**MYL9 – EF-hand domain-containing protein in Felis catus [A0A2I2U033]**

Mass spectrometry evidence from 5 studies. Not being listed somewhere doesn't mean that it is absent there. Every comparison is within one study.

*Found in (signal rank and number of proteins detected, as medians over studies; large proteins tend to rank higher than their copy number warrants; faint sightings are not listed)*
renal cortex; no. 320 of 2600 (1 study)
renal medulla; no. 630 of 2400 (1 study)
connective tissue; no. 590 of 1800 (1 study)
heart; no. 320 of 530 (1 study)
brain; no. 690 of 1300 (1 study)
blood serum; no. 1000 of 1600 (1 study)